== Zymomonas mobilis dxs1 (1-deoxy-D-xylulose-5-phosphate synthase 1) [Q5NN52] ==

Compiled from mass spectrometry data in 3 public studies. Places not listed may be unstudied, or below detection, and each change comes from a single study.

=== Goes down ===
* aerobic vs anaerobic growth, rich medium, stationary phase, in Zymomonas mobilis ZM4 cells grown in rich medium with glucose: quantified only in RMG anaerobic stationary (n=3)
* minimal vs rich medium, anaerobic, stationary phase, in Zymomonas mobilis ZM4 cells grown in minimal medium with glucose vs Zymomonas mobilis ZM4 cells grown in rich medium with glucose: quantified only in RMG anaerobic stationary (n=3)
* ammonium-limited shift to N2 fixation (1 h) vs ammonium-replete control at 1 h, in anaerobic minimal-medium cultures of Zymomonas mobilis ZM4 grown on glucose: 2.1× (n=2)
* ammonium-limited shift to N2 fixation (2 h) vs ammonium-replete control at 2 h, in anaerobic minimal-medium cultures of Zymomonas mobilis ZM4 grown on glucose: 3.6× (n=2)
* 6 h vs first sample during ammonium-limited shift to N2 fixation, in anaerobic minimal-medium cultures of Zymomonas mobilis ZM4 grown on glucose: 2.4× (n=3)
* 100% hydrolysate vs minimal medium, in Zymomonas mobilis ZM4 cultures grown anaerobically: 2.3× (n=3)
* 0.8 M ethanol vs untreated minimal medium, in Zymomonas mobilis ZM4 cultures grown anaerobically: 1.5× (n=3)
* 0.1 M isobutanol vs untreated minimal medium, in Zymomonas mobilis ZM4 cultures grown anaerobically: 1.5× (n=4)
* 0.15 M isobutanol vs untreated minimal medium, in Zymomonas mobilis ZM4 cultures grown anaerobically: 2.7× (n=4)